OSJNBb0015G09.12 protein (Os04g0227500), Oryza sativa

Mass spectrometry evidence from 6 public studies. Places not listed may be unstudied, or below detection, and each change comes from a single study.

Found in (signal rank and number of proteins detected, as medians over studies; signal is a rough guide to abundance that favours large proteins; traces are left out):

seedling: #380 of 4200 (1 study)
leaf: #820 of 7700 (4 studies, 520 to 1800)
shoot (Oryza sativa with Rhizoctonia solani): #1100 of 4300 (1 study)
shoot: #1200 of 4300 (1 study)

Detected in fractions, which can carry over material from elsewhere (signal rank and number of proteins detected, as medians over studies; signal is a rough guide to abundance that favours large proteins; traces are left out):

shoot, extracellular vesicles: #880 of 3900 (1 study)

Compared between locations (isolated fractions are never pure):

seed vs leaf — Oryza sativa — 10x lower (n=3)